**BT_2688, Outer membrane efflux protein in Bacteroides thetaiotaomicron [Q8A4B5]**

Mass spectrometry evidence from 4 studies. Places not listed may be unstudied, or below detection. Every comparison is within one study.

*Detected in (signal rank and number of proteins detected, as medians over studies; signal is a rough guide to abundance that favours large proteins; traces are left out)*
- cultured cells: #690 of 2000 (2 studies, 660 to 730)

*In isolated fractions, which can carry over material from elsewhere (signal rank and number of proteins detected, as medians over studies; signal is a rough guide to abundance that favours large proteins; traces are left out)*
- cultured cells, membranes: #250 of 3200 (1 study)

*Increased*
- glucose-6-phosphate dehydrogenase (BT1221) deletion vs wild type [outer membrane vesicles from cultures of Bacteroides thetaiotaomicron VPI-5482]: 1.7× (n=5)